Dmel\CG8323 (RE38146p) in Drosophila melanogaster

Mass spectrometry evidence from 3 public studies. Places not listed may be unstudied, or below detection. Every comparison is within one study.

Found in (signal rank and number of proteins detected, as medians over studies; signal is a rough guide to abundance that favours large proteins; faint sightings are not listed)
  larva; no. 2900 of 5100 (2 studies, 2300 to 3400)

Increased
  POLγ exonuclease-deficient mtDNA mutator vs tamas wild-type control, in fat body of third instar Drosophila melanogaster larvae: 2.4× (n=4)

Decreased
  salm knockdown vs wild type, in indirect flight muscles of adult Drosophila melanogaster: 1.5× (n=2)

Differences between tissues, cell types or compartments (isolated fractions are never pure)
  jump muscle vs flight muscle, in Drosophila melanogaster: 4.1× lower (n=2)